**Gallus gallus SH3PXD2A (Uncharacterized protein) [A0A3Q2U9A8]**

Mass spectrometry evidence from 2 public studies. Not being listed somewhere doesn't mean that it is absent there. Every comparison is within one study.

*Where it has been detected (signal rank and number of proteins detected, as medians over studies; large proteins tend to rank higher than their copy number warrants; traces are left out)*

- chondrogenic micromass culture | #2300 of 5900 (1 study)
- brain | #2800 of 6300 (1 study)

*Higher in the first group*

- day 15 vs day 1 of chondrogenic culture [chondrogenic micromass cultures from chicken embryonic limb bud chondroprogenitor cells]: 4.5x (n=3)
- day 6 vs day 1 of chondrogenic culture [chondrogenic micromass cultures from chicken embryonic limb bud chondroprogenitor cells]: 5.8x (n=3)